## Pseudomonas aeruginosa Probable short-chain dehydrogenase (PA0658) [Q9I5R3]

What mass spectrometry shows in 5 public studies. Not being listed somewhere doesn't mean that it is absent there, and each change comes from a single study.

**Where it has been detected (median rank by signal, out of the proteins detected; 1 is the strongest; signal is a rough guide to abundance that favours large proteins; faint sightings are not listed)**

* cultured cells (Pseudomonas aeruginosa with Pseudomonas phage WCHPA-P1)  no. 1700 of 3400 (1 study)
* cultured cells  no. 1900 of 3800 (4 studies, 1600 to 2400)

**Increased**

* Pseudomonas aeruginosa clinical isolate LESB58 grown in cation-adjusted Mueller-Hinton broth | carbenicillin (4 h) vs untreated 4 h control | 2.3-fold (n=4)